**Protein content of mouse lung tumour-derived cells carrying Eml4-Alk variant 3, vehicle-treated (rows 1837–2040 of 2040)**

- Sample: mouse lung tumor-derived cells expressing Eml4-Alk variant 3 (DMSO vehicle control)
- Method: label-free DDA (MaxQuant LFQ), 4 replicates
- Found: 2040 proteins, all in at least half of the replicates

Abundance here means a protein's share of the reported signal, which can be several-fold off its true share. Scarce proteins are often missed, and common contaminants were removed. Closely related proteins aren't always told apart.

| symbol | accession | name | abundance (ppm) | detected in |
| --- | --- | --- | --- | --- |
| Stag2 | O35638 | Cohesin subunit SA-2 | 12 | 2/4 |
| Paip1 | Q8VE62 | Polyadenylate-binding protein-interacting protein 1 | 12 | 2/4 |
| Irf2bp2 | E9Q1P8 | Interferon regulatory factor 2-binding protein 2 | 12 | 2/4 |
| Pdcl3 | Q8BVF2 | Phosducin-like protein 3 | 12 | 2/4 |
| Scamp1 | Q8K021 | Secretory carrier-associated membrane protein 1 | 12 | 2/4 |
| Gmppb | Q8BTZ7 | Mannose-1-phosphate guanylyltransferase catalytic subunit beta | 12 | 2/4 |
| Carm1 | Q9WVG6 | Histone-arginine methyltransferase CARM1 | 12 | 2/4 |
| Sfxn3 | Q91V61 | Sideroflexin-3 | 12 | 2/4 |
| Phf3 | B2RQG2 | PHD finger protein 3 | 12 | 2/4 |
| Chmp2b | Q8BJF9 | Charged multivesicular body protein 2b | 12 | 2/4 |
| Slc25a13 | Q9QXX4 | Electrogenic aspartate/glutamate antiporter SLC25A13, mitochondrial | 12 | 2/4 |
| Cdk2 | P97377 | Cyclin-dependent kinase 2 | 12 | 2/4 |
| Efl1 | Q8C0D5 | Elongation factor-like GTPase 1 | 12 | 2/4 |
| Ppp4r1 | Q8K2V1 | Serine/threonine-protein phosphatase 4 regulatory subunit 1 | 12 | 2/4 |
| Csnk1d | Q9DC28 | Casein kinase I isoform delta | 12 | 2/4 |
| Wdr6 | Q99ME2 | tRNA (34-2'-O)-methyltransferase regulator WDR6 | 12 | 2/4 |
| Nedd8 | P29595 | Ubiquitin-like protein NEDD8 | 12 | 2/4 |
| Polr2c | P97760 | DNA-directed RNA polymerase II subunit RPB3 | 12 | 2/4 |
| Adissp | Q9D1K7 | Adipose-secreted signaling protein | 12 | 2/4 |
| Abcf3 | Q8K268 | ATP-binding cassette sub-family F member 3 | 12 | 2/4 |
| Hsd17b11 | Q9EQ06 | Estradiol 17-beta-dehydrogenase 11 | 12 | 2/4 |
| Lsg1 | Q3UM18 | Large subunit GTPase 1 homolog | 11 | 2/4 |
| Rhog | P84096 | Rho-related GTP-binding protein RhoG | 11 | 2/4 |
| Mrpl1 | Q99N96 | Large ribosomal subunit protein uL1m | 11 | 2/4 |
| Usp4 | P35123 | Ubiquitin carboxyl-terminal hydrolase 4 | 11 | 2/4 |
| Pde12 | Q3TIU4 | 2',5'-phosphodiesterase 12 | 11 | 2/4 |
| Pigs | Q6PD26 | GPI-anchor transamidase component PIGS | 11 | 2/4 |
| Ints3 | Q7TPD0 | Integrator complex subunit 3 | 11 | 2/4 |
| Etfdh | Q921G7 | Electron transfer flavoprotein-ubiquinone oxidoreductase, mitochondrial | 11 | 2/4 |
| Pum2 | Q80U58 | Pumilio homolog 2 | 11 | 2/4 |
| Ppp1cc | P63087 | Serine/threonine-protein phosphatase PP1-gamma catalytic subunit | 11 | 2/4 |
| Jpt1 | P97825 | Jupiter microtubule associated homolog 1 | 11 | 2/4 |
| Asph | Q8BSY0 | Aspartyl/asparaginyl beta-hydroxylase | 11 | 2/4 |
| Ndufs7 | Q9DC70 | NADH dehydrogenase [ubiquinone] iron-sulfur protein 7, mitochondrial | 11 | 2/4 |
| Trip10 | Q8CJ53 | Cdc42-interacting protein 4 | 11 | 2/4 |
| Spcs3 | Q6ZWQ7 | Signal peptidase complex subunit 3 | 11 | 2/4 |
| Nae1 | Q8VBW6 | NEDD8-activating enzyme E1 regulatory subunit | 11 | 2/4 |
| Map3k20 | Q9ESL4 | Mitogen-activated protein kinase kinase kinase 20 | 11 | 2/4 |
| Dus3l | Q91XI1 | tRNA-dihydrouridine(47) synthase [NAD(P)(+)]-like | 11 | 2/4 |
| Prmt3 | Q922H1 | Protein arginine N-methyltransferase 3 | 11 | 2/4 |
| Map7d1 | A2AJI0 | MAP7 domain-containing protein 1 | 11 | 2/4 |
| Lsr | Q99KG5 | Lipolysis-stimulated lipoprotein receptor | 11 | 2/4 |
| Rpf1 | Q7TND5 | Ribosome production factor 1 | 11 | 2/4 |
| Slx9 | P58468 | Ribosome biogenesis protein SLX9 homolog | 11 | 2/4 |
| Kpna1 | Q60960 | Importin subunit alpha-5 | 11 | 2/4 |
| Ddx54 | Q8K4L0 | ATP-dependent RNA helicase DDX54 | 11 | 2/4 |
| Ddx10 | Q80Y44 | Probable ATP-dependent RNA helicase DDX10 | 11 | 2/4 |
| Spag9 | Q58A65 | C-Jun-amino-terminal kinase-interacting protein 4 | 11 | 2/4 |
| Chtop | Q9CY57 | Chromatin target of PRMT1 protein | 11 | 2/4 |
| Steap1 | Q9CWR7 | STEAP1 protein | 11 | 2/4 |
| Dynlrb1 | P62627 | Dynein light chain roadblock-type 1 | 10 | 2/4 |
| Ap1g1 | P22892 | AP-1 complex subunit gamma-1 | 10 | 2/4 |
| Pla2g4a | P47713 | Cytosolic phospholipase A2 | 10 | 2/4 |
| Rab34 | Q64008 | Ras-related protein Rab-34 | 10 | 2/4 |
| Mdn1 | J3QMC5 | Midasin | 10 | 2/4 |
| Crybg1 | E9PVP1 | Crystallin beta-gamma domain containing 1 | 10 | 2/4 |
| Cbfb | Q08024 | Core-binding factor subunit beta | 10 | 2/4 |
| Fah | P35505 | Fumarylacetoacetase | 10 | 2/4 |
| Ndrg1 | Q62433 | Protein NDRG1 | 10 | 2/4 |
| Rtf1 | A2AQ19 | RNA polymerase-associated protein RTF1 homolog | 10 | 2/4 |
| Rab5a | Q9CQD1 | Ras-related protein Rab-5A | 10 | 2/4 |
| Crkl | P47941 | Crk-like protein | 10 | 2/4 |
| Map3k2 | Q61083 | Mitogen-activated protein kinase kinase kinase 2 | 10 | 2/4 |
| Fads2 | Q9Z0R9 | Acyl-CoA 6-desaturase | 9.9 | 2/4 |
| Ubfd1 | Q78JW9 | Ubiquitin domain-containing protein UBFD1 | 9.9 | 2/4 |
| Polr1a | O35134 | DNA-directed RNA polymerase I subunit RPA1 | 9.9 | 2/4 |
| Chd1 | P40201 | Chromodomain-helicase-DNA-binding protein 1 | 9.9 | 2/4 |
| Prp4k | Q61136 | Serine/threonine-protein kinase PRP4 homolog | 9.8 | 2/4 |
| Abcd3 | P55096 | ATP-binding cassette sub-family D member 3 | 9.8 | 2/4 |
| Lsm12 | Q9D0R8 | Protein LSM12 | 9.8 | 2/4 |
| Slc7a6os | Q7TPE5 | Probable RNA polymerase II nuclear localization protein SLC7A6OS | 9.8 | 2/4 |
| Btaf1 | E9QAE3 | B-TFIID TATA-box binding protein associated factor 1 | 9.7 | 2/4 |
| Sh3bp1 | P55194 | SH3 domain-binding protein 1 | 9.7 | 2/4 |
| Dag1 | Q62165 | Dystroglycan 1 | 9.7 | 2/4 |
| Thumpd1 | Q99J36 | THUMP domain-containing protein 1 | 9.6 | 2/4 |
| Fam133b | Q9CVI2 | Protein FAM133B | 9.6 | 2/4 |
| Rbm10 | Q99KG3 | RNA-binding protein 10 | 9.6 | 2/4 |
| Crnkl1 | P63154 | Crooked neck-like protein 1 | 9.6 | 2/4 |
| Ngdn | Q9DB96 | Neuroguidin | 9.5 | 2/4 |
| Mrpl4 | Q9DCU6 | Large ribosomal subunit protein uL4m | 9.5 | 2/4 |
| Myo5a | Q99104 | Unconventional myosin-Va | 9.5 | 2/4 |
| Wdr18 | Q4VBE8 | WD repeat-containing protein 18 | 9.5 | 2/4 |
| Nvl | Q9DBY8 | Nuclear valosin-containing protein-like | 9.4 | 2/4 |
| Brd2 | Q7JJ13 | Bromodomain-containing protein 2 | 9.4 | 2/4 |
| Rin1 | Q921Q7 | Ras and Rab interactor 1 | 9.3 | 2/4 |
| Bckdha | P50136 | 2-oxoisovalerate dehydrogenase subunit alpha, mitochondrial | 9.3 | 2/4 |
| Nsa2 | Q9CR47 | Ribosome biogenesis protein NSA2 homolog | 9.3 | 2/4 |
| Gys1 | Q9Z1E4 | Glycogen [starch] synthase, muscle | 9.2 | 2/4 |
| Plk1 | Q07832 | Serine/threonine-protein kinase PLK1 | 9.2 | 2/4 |
| Aarsd1 | Q3THG9 | Alanyl-tRNA editing protein Aarsd1 | 9.2 | 2/4 |
| Csk | P41241 | Tyrosine-protein kinase CSK | 9.2 | 2/4 |
| Kif20a | P97329 | Kinesin-like protein KIF20A | 9.2 | 2/4 |
| Utp3 | Q9JI13 | Something about silencing protein 10 | 9.1 | 2/4 |
| Kdm1a | Q6ZQ88 | Lysine-specific histone demethylase 1A | 9.1 | 2/4 |
| Rfc3 | Q8R323 | Replication factor C subunit 3 | 9.1 | 2/4 |
| Elmo2 | Q8BHL5 | Engulfment and cell motility protein 2 | 9.1 | 2/4 |
| Ddx52 | Q8K301 | Probable ATP-dependent RNA helicase DDX52 | 9 | 2/4 |
| Bod1l | E9Q6J5 | Biorientation of chromosomes in cell division protein 1-like 1 | 9 | 2/4 |
| Washc2 | Q6PGL7 | WASH complex subunit 2 | 8.9 | 2/4 |
| Aqr | Q8CFQ3 | RNA helicase aquarius | 8.9 | 2/4 |
| Lamtor1 | Q9CQ22 | Ragulator complex protein LAMTOR1 | 8.9 | 2/4 |
| Elp2 | Q91WG4 | Elongator complex protein 2 | 8.9 | 2/4 |
| Pepd | Q11136 | Xaa-Pro dipeptidase | 8.8 | 2/4 |
| Prim1 | P20664 | DNA primase small subunit | 8.8 | 2/4 |
| Anxa10 | Q9QZ10 | Annexin A10 | 8.8 | 2/4 |
| Rasa3 | Q60790 | Ras GTPase-activating protein 3 | 8.7 | 2/4 |
| Cbx1 | P83917 | Chromobox protein homolog 1 | 8.7 | 2/4 |
| Sptlc1 | O35704 | Serine palmitoyltransferase 1 | 8.7 | 2/4 |
| Hagh | Q99KB8 | Hydroxyacylglutathione hydrolase, mitochondrial | 8.7 | 2/4 |
| Cdc73 | Q8JZM7 | Parafibromin | 8.7 | 2/4 |
| Acp6 | Q8BP40 | Lysophosphatidic acid phosphatase type 6 | 8.6 | 2/4 |
| Sec11a | Q9R0P6 | Signal peptidase complex catalytic subunit SEC11A | 8.6 | 2/4 |
| Galk2 | Q68FH4 | N-acetylgalactosamine kinase | 8.6 | 2/4 |
| Usp8 | Q80U87 | Ubiquitin carboxyl-terminal hydrolase 8 | 8.6 | 2/4 |
| Apip | Q9WVQ5 | Methylthioribulose-1-phosphate dehydratase | 8.5 | 2/4 |
| Usp39 | Q3TIX9 | Ubiquitin carboxyl-terminal hydrolase 39 | 8.5 | 2/4 |
| Exosc2 | Q8VBV3 | Exosome complex component RRP4 | 8.5 | 2/4 |
| Arid1a | A2BH40 | AT-rich interactive domain-containing protein 1A | 8.4 | 2/4 |
| Mepce | Q8K3A9 | 7SK snRNA methylphosphate capping enzyme | 8.4 | 2/4 |
| Cdc123 | Q8CII2 | Translation initiation factor eIF2 assembly protein | 8.4 | 2/4 |
| Arl2 | Q9D0J4 | ADP-ribosylation factor-like protein 2 | 8.4 | 2/4 |
| Rprd1a | Q8VDS4 | Regulation of nuclear pre-mRNA domain-containing protein 1A | 8.3 | 2/4 |
| Sgta | Q8BJU0 | Small glutamine-rich tetratricopeptide repeat-containing protein alpha | 8.3 | 2/4 |
| Cdkn2aip | Q8BI72 | CDKN2A-interacting protein | 8.3 | 2/4 |
| Pold1 | P52431 | DNA polymerase delta catalytic subunit | 8.3 | 2/4 |
| Dpf2 | Q61103 | Zinc finger protein ubi-d4 | 8.3 | 2/4 |
| Polr1g | Q76KJ5 | DNA-directed RNA polymerase I subunit RPA34 | 8.2 | 2/4 |
| Elp3 | Q9CZX0 | Elongator complex protein 3 | 8.2 | 2/4 |
| Emg1 | O35130 | Ribosomal RNA small subunit methyltransferase NEP1 | 8.2 | 2/4 |
| Qtrt1 | Q9JMA2 | Queuine tRNA-ribosyltransferase catalytic subunit 1 | 8.2 | 2/4 |
| Slco4a1 | Q8K078 | Solute carrier organic anion transporter family member 4A1 | 8.2 | 2/4 |
| Rfc1 | P35601 | Replication factor C subunit 1 | 8.1 | 2/4 |
| Ptk2 | P34152 | Focal adhesion kinase 1 | 8.1 | 2/4 |
| Q6PIU9 | Q6PIU9 | Uncharacterized protein FLJ45252 homolog | 8.1 | 2/4 |
| Cdh13 | Q9WTR5 | Cadherin-13 | 8.1 | 2/4 |
| Ttc27 | Q8CD92 | Tetratricopeptide repeat protein 27 | 8.1 | 2/4 |
| Chlsn | Q9CXL3 | Cholesin | 8 | 2/4 |
| Mrps7 | Q80X85 | Small ribosomal subunit protein uS7m | 8 | 2/4 |
| Urod | P70697 | Uroporphyrinogen decarboxylase | 8 | 2/4 |
| Mrpl39 | Q9JKF7 | Large ribosomal subunit protein mL39 | 7.9 | 2/4 |
| Casp6 | O08738 | Caspase-6 | 7.9 | 2/4 |
| Sumf2 | Q8BPG6 | Inactive C-alpha-formylglycine-generating enzyme 2 | 7.9 | 2/4 |
| Hirip3 | Q8BLH7 | HIRA-interacting protein 3 | 7.9 | 2/4 |
| Mdc1 | Q5PSV9 | Mediator of DNA damage checkpoint protein 1 | 7.9 | 2/4 |
| Dhrs7b | Q99J47 | Dehydrogenase/reductase SDR family member 7B | 7.9 | 2/4 |
| Prkci | Q62074 | Protein kinase C iota type | 7.8 | 2/4 |
| Exosc6 | Q8BTW3 | Exosome complex component MTR3 | 7.7 | 2/4 |
| Acox1 | Q9R0H0 | Peroxisomal acyl-coenzyme A oxidase 1 | 7.7 | 2/4 |
| Mrpl16 | Q99N93 | Large ribosomal subunit protein uL16m | 7.7 | 2/4 |
| Gtf2b | P62915 | Transcription initiation factor IIB | 7.7 | 2/4 |
| Armc6 | Q8BNU0 | Armadillo repeat-containing protein 6 | 7.7 | 2/4 |
| Atg3 | Q9CPX6 | Ubiquitin-like-conjugating enzyme ATG3 | 7.7 | 2/4 |
| Dph6 | Q9CQ28 | Diphthine--ammonia ligase | 7.6 | 2/4 |
| Edc3 | Q8K2D3 | Enhancer of mRNA-decapping protein 3 | 7.5 | 2/4 |
| Zc3h4 | Q6ZPZ3 | Zinc finger CCCH domain-containing protein 4 | 7.5 | 2/4 |
| Igbp1 | Q61249 | Immunoglobulin-binding protein 1 | 7.5 | 2/4 |
| Stam | P70297 | Signal transducing adapter molecule 1 | 7.3 | 2/4 |
| Gna11 | P21278 | Guanine nucleotide-binding protein subunit alpha-11 | 7.2 | 2/4 |
| Trim16 | Q99PP9 | Tripartite motif-containing protein 16 | 7.2 | 2/4 |
| Cyth2/Cyth1/Cyth3 | P63034 | Cytohesin-2 | 7.2 | 2/4 |
| Cep170 | Q6A065 | Centrosomal protein of 170 kDa | 7.1 | 2/4 |
| Pdcl | Q9DBX2 | Phosducin-like protein | 7.1 | 2/4 |
| Ntmt1 | Q8R2U4 | N-terminal Xaa-Pro-Lys N-methyltransferase 1 | 7 | 2/4 |
| Sin3a | Q60520 | Paired amphipathic helix protein Sin3a | 7 | 2/4 |
| Dnaaf5 | B9EJR8 | Dynein axonemal assembly factor 5 | 6.9 | 2/4 |
| Glmn | Q8BZM1 | Glomulin | 6.9 | 3/4 |
| Clasp1 | Q80TV8 | CLIP-associating protein 1 | 6.9 | 2/4 |
| Zcchc8 | Q9CYA6 | Zinc finger CCHC domain-containing protein 8 | 6.9 | 2/4 |
| Mrpl22 | Q8BU88 | Large ribosomal subunit protein uL22m | 6.8 | 2/4 |
| Nt5dc2 | A0A2I3BR81 | 5'-nucleotidase domain containing 2 | 6.8 | 2/4 |
| Mccc2 | Q3ULD5 | Methylcrotonoyl-CoA carboxylase beta chain, mitochondrial | 6.8 | 2/4 |
| Iws1 | Q8C1D8 | Protein IWS1 homolog | 6.7 | 2/4 |
| Tmem176b | Q9R1Q6 | Transmembrane protein 176B | 6.6 | 2/4 |
| Ppp4c | P97470 | Serine/threonine-protein phosphatase 4 catalytic subunit | 6.4 | 2/4 |
| Hax1 | O35387 | HCLS1-associated protein X-1 | 6.4 | 2/4 |
| Mrps27 | Q8BK72 | Small ribosomal subunit protein mS27 | 6.3 | 2/4 |
| Ddrgk1 | Q80WW9 | DDRGK domain-containing protein 1 | 6.3 | 2/4 |
| Tbrg4 | Q91YM4 | FAST kinase domain-containing protein 4 | 6.3 | 2/4 |
| Ptges2 | Q8BWM0 | Prostaglandin E synthase 2 | 6.2 | 2/4 |
| Tars2 | Q3UQ84 | Threonine--tRNA ligase, mitochondrial | 6.2 | 2/4 |
| Gpaa1 | Q9WTK3 | GPI-anchor transamidase component GPAA1 | 6.2 | 2/4 |
| Stk4 | Q9JI11 | Serine/threonine-protein kinase 4 | 6.1 | 2/4 |
| Golga2 | Q921M4 | Golgin subfamily A member 2 | 6.1 | 2/4 |
| Fundc2 | Q9D6K8 | FUN14 domain-containing protein 2 | 6.1 | 2/4 |
| Ccdc6 | D3YZP9 | Coiled-coil domain-containing protein 6 | 6 | 2/4 |
| Mogs | Q80UM7 | Mannosyl-oligosaccharide glucosidase | 5.8 | 2/4 |
| Otud6b | Q8K2H2 | Deubiquitinase OTUD6B | 5.7 | 2/4 |
| Tacc3 | Q9JJ11 | Transforming acidic coiled-coil-containing protein 3 | 5.5 | 2/4 |
| Leo1 | Q5XJE5 | RNA polymerase-associated protein LEO1 | 5 | 2/4 |
| Gna13 | P27601 | Guanine nucleotide-binding protein subunit alpha-13 | 4.9 | 2/4 |
| Mrps15 | Q9DC71 | Small ribosomal subunit protein uS15m | 4.8 | 2/4 |
| Gpatch11 | Q3UFS4 | G patch domain-containing protein 11 | 4.8 | 2/4 |
| Gtf2e1 | Q9D0D5 | General transcription factor IIE subunit 1 | 4.6 | 2/4 |
| Trmt61a | Q80XC2 | tRNA (adenine(58)-N(1))-methyltransferase catalytic subunit TRMT61A | 4.6 | 2/4 |
| Dock1 | Q8BUR4 | Dedicator of cytokinesis protein 1 | 4.6 | 2/4 |
| Sorbs2 | Q3UTJ2 | Sorbin and SH3 domain-containing protein 2 | 4.5 | 2/4 |
| Kdm3b | Q6ZPY7 | Lysine-specific demethylase 3B | 4.1 | 2/4 |
| Wdr4 | Q9EP82 | tRNA (guanine-N(7)-)-methyltransferase non-catalytic subunit WDR4 | 4 | 2/4 |
| Ccdc97 | Q9DBT3 | Coiled-coil domain-containing protein 97 | 3.8 | 2/4 |
| Camk2g | Q923T9 | Calcium/calmodulin-dependent protein kinase type II subunit gamma | 3.8 | 2/4 |
| Dhx16 | G3X8X0 | Pre-mRNA-splicing factor ATP-dependent RNA helicase DHX16 | 3.4 | 2/4 |
| Trmt6 | Q8CE96 | tRNA (adenine(58)-N(1))-methyltransferase non-catalytic subunit TRM6 | 2.8 | 2/4 |
| Inpp1 | P49442 | Inositol polyphosphate 1-phosphatase | 2.6 | 2/4 |
| Abcb1b | P06795 | ATP-dependent translocase ABCB1 | 1.3 | 2/4 |